# Misp3, MISP family member 3 in Rattus norvegicus

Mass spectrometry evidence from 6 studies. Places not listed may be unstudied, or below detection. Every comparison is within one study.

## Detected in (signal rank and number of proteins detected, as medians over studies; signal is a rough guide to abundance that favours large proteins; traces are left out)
• urine [rank 500 of 1900 (1 study)]
• kidney tubules [rank 1200 of 5900 (1 study)]
• kidney [rank 1500 of 7300 (3 studies, 1100 to 1600)]
• glomerulus [rank 2400 of 6200 (1 study)]
• lung [rank 3300 of 7600 (2 studies, 2500 to 4100)]
• testis [rank 3000 of 5600 (1 study)]

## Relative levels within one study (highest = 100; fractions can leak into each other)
• kidney 100, lung 24, testis 20

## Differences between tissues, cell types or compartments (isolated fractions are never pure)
• Rattus norvegicus INS-1E cells; nucleus vs total lysate: 4.8-fold higher (n=3)
• Rattus norvegicus; tubules vs glomeruli, after ex vivo perifusion: 3.8-fold higher (n=3)
• Rattus norvegicus; lung vs kidney: 4.3-fold lower (n=4)
• Rattus norvegicus; testis vs kidney: 4.9-fold lower (n=4)